**Aida Axin interactor, dorsalization associated in Rattus norvegicus**

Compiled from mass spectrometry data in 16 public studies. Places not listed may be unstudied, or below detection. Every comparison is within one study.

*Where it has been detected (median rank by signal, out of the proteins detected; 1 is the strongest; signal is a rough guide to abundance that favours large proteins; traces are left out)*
bone marrow mesenchymal stromal cells — rank 2500 of 7300 (1 study)
lung — rank 2800 of 7600 (2 studies, 2600 to 2900)
hippocampus — rank 3000 of 8500 (2 studies, 2700 to 3400)
testis — rank 2700 of 5600 (1 study)
spinal cord — rank 3100 of 6700 (2 studies, 2300 to 3900)
frontal cortex — rank 3400 of 6700 (1 study)
cardiomyocytes — rank 3100 of 5500 (1 study)
atrial cardiomyocytes — rank 2800 of 4400 (1 study)
neurointermediate lobe of pituitary — rank 4200 of 7400 (2 studies, 3500 to 4800)
cerebellum molecular layer — rank 3500 of 5100 (1 study)
cultured neuronal cells — rank 4100 of 6300 (1 study)

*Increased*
hippocampus of 8.5-month-old male rats | NHE6 knockout vs wild type | 1.4x (n=7)

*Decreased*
membrane-enriched fraction of rat L6 myoblast cell line differentiated into myotubes | 1 day of differentiation vs undifferentiated myoblasts | 1.4x (n=3)
primary cells from DMBA-induced mammary tumours of female Wistar rats, expanded in culture | 3D spheroid culture vs 2D monolayer culture | 1.5x (n=5)

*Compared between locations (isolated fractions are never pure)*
Rattus norvegicus | lung vs kidney | 1.7x higher (n=4)
Rattus norvegicus | testis vs kidney | 1.9x higher (n=4)